Title: Structural maintenance of chromosomes protein (smc4) in Danio rerio [E7FGC2]

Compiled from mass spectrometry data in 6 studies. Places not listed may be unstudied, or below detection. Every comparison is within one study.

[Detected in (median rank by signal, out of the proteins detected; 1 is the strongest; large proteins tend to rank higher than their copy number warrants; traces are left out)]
- embryo; #590 of 3800 (1 study)
- PAC2 cells; #1100 of 6400 (1 study)
- sperm; #1200 of 4700 (1 study)
- larva; #890 of 1300 (1 study)
- endothelial cells; #1300 of 2000 (1 study)
- larval trunk; #3000 of 6800 (1 study)

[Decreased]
- zebrafish PAC2 embryonic cell line cultured cells | day 14 (stationary phase) vs day 8 (exponential phase) | 2.2× (n=4)
- zebrafish PAC2 embryonic cell line cultured cells | day 28 (late stationary phase) vs day 4 (early exponential phase) | 4.4× (n=3)
- zebrafish PAC2 embryonic cell line cultured cells | day 18 (early stationary phase) vs day 7 (mid-exponential phase) | 3.7× (n=3)